Title: Tmem150c – Transmembrane protein 150C in Mus musculus [Q8C8S3]

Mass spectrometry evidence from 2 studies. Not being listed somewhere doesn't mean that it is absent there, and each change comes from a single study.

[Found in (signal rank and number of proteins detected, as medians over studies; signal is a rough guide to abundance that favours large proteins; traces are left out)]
• kidney glomerulus	no. 1400 of 8800 (1 study)
• primary neurons	no. 5500 of 9200 (1 study)

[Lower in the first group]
• isolated glomeruli of mice | anti-THSD7A IgG vs control IgG, in wild-type mice | 2.3× (n=7)

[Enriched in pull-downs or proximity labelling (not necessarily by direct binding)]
• biotinylated proteins captured from hippocampal CA1 pyramidal neurons of mice | PSD95 intrabody-TurboID vs control TurboID, wild-type mice, 6 months | 2.6× (n=4)